Phosphatidylinositol 4-phosphate 5-kinase type-1 beta (PIP5K1B), Homo sapiens

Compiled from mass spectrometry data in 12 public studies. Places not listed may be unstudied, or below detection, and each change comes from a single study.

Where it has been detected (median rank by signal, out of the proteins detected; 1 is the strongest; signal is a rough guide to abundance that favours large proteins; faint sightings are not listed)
- A2780 cells | no. 2700 of 7300 (1 study)
- heart left ventricle | no. 4200 of 6800 (2 studies, 3000 to 5400)
- sperm | no. 4300 of 6800 (2 studies, 2900 to 5800)
- lymphoma cell lines | no. 5800 of 9100 (1 study)
- prefrontal cortex | no. 5700 of 8500 (1 study)

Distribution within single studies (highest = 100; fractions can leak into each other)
- LC4-1 cells 100, Kasumi-9 cells 92, P30-OHKUBO cells 61, 380 cells 45, down to DND-41 cells 16

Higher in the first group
- tamoxifen-resistant (TAMR) vs parental, both serum-starved and unstimulated — human MCF7 breast cancer cells — quantified only in TAMR 0 min (n=3)

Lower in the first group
- differentiated vs undifferentiated, wild type — human SH-SY5Y neuroblastoma cells — 1.9x (n=3)

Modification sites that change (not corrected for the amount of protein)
- S421 phosphorylation (O14986): lapatinib (24 h) vs DMSO — human OE19 oesophageal adenocarcinoma cells — 3.8x lower (n=3)
- S445 phosphorylation (O14986): CRP-XL (10 µg/ml, 5 min) vs resting — washed blood platelets from healthy adult volunteers — 3x lower (n=5)